Title: Fanconi anemia group A protein homolog (Fanca), Mus musculus [Q9JL70]

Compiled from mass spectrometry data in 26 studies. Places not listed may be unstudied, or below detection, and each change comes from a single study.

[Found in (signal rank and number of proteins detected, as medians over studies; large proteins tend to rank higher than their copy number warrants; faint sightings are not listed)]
femur; rank 280 of 6200 (1 study)
pelvis; rank 270 of 6100 (1 study)
forearm bone; rank 460 of 6400 (1 study)
activated splenocytes; rank 650 of 5000 (1 study)
calvaria; rank 960 of 4600 (1 study)
MIN6 cells; rank 1800 of 8300 (1 study)
colon; rank 2600 of 8800 (1 study)
B cells; rank 2500 of 7500 (1 study)
ML-1 cells; rank 3500 of 7000 (1 study)
spermatocytes; rank 3600 of 7000 (1 study)
spermatogonia; rank 3800 of 7300 (1 study)
MutuDC cells; rank 3800 of 6400 (1 study)
IMG microglial cells; rank 4400 of 8100 (1 study)
Th2 cells; rank 4200 of 7200 (1 study)
embryonic stem cells; rank 4200 of 7200 (5 studies, 3800 to 5200)
blood progenitor cells; rank 4600 of 8300 (1 study)
adipose tissue; rank 4300 of 6500 (1 study)
embryonic fibroblasts; rank 4800 of 7700 (1 study)
round spermatids; rank 4800 of 7000 (1 study)
testis; rank 4900 of 7200 (1 study)

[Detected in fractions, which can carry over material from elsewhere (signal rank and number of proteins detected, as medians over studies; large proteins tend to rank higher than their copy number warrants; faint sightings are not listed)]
embryonic stem cells, chromatin; rank 2200 of 7900 (1 study)

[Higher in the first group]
anti-CD40 + IL-4 (40 h) vs naive, in B cells purified from lymph nodes of adult C57BL/6 mice: quantified only in CD40 + IL-4 (n=3)
anti-IgM (40 h) vs naive, in B cells purified from lymph nodes of adult C57BL/6 mice: quantified only in IgM (n=3)
anti-IgM + anti-CD40 (40 h) vs naive, in B cells purified from lymph nodes of adult C57BL/6 mice: quantified only in IgM + CD40 (n=3)
anti-IgM + anti-CD40 + IL-4 (40 h) vs naive, in B cells purified from lymph nodes of adult C57BL/6 mice: quantified only in IgM + CD40 + IL-4 (n=3)
anti-IgM + IL-4 (40 h) vs naive, in B cells purified from lymph nodes of adult C57BL/6 mice: quantified only in IgM + IL-4 (n=3)
CD3/CD28 stimulation for 48 h vs not stimulated, Foxk1 knockout, in CD8+ T cells from wild-type mice: quantified only in KO 48 h (n=4)

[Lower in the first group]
Myc knockout vs control, in splenic follicular B cells from mice, sorted and activated in culture with anti-IgM and IL-4 for 24 h: quantified only in Control (n=3)
rapamycin vs no rapamycin, both with anti-IgM + anti-CD40 + IL-4, in primary B cells from mouse lymph nodes, activated in culture: quantified only in IgM+CD40+IL-4 (n=3)
Compound 27 Elovl1 inhibitor (5 days) vs vehicle, in cytoplasmic fraction of bone marrow cells from INR leukemic mice co-cultured with bone marrow endothelial cells: 1.6-fold (n=3)
C. rodentium-attached vs non-attached cells, wild-type infection at 6 dpi, in EpCAM+ colonic epithelial cells sorted from distal colon of C57BL/6 mice: 1.8-fold (n=3)
low arginine vs normal arginine medium, both with DMSO, in mouse MBEC4 brain microvascular endothelial cells: 1.8-fold (n=3)
low arginine vs normal arginine medium, both with GCN2iB, in mouse MBEC4 brain microvascular endothelial cells: 1.6-fold (n=3)
CpG vs mock, in MutuDC dendritic cell line from mouse: 1.9-fold (n=3)

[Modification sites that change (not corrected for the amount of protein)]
S532 phosphorylation (Q9JL70): etoposide (0.5 µM, 4 h) vs untreated, in mouse embryonic stem cells grown in SILAC medium: 3.5-fold higher (n=2)